== XP_020924272.1 eukaryotic translation initiation factor 4 gamma 1 isoform X17 in Sus scrofa ==

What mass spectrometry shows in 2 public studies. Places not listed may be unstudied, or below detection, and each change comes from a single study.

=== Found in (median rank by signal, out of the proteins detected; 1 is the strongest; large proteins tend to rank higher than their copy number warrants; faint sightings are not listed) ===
skeletal muscle (thigh)	no. 620 of 1700 (1 study)
skeletal muscle (upper arm)	no. 610 of 1600 (1 study)
heart	no. 680 of 1700 (1 study)
skeletal muscle	no. 750 of 1800 (2 studies, 590 to 920)
triceps brachii muscle	no. 620 of 950 (1 study)